Pyruvate kinase (Os01g0660300), Oryza sativa

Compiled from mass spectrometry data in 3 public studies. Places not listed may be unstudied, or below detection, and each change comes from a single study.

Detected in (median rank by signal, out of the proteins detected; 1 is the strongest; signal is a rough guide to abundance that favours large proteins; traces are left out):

• shoot  rank 1000 of 4300 (1 study)
• shoot (Oryza sativa with Rhizoctonia solani)  rank 1000 of 4300 (1 study)
• seedling  rank 2200 of 4200 (1 study)
• leaf  rank 4100 of 6200 (1 study)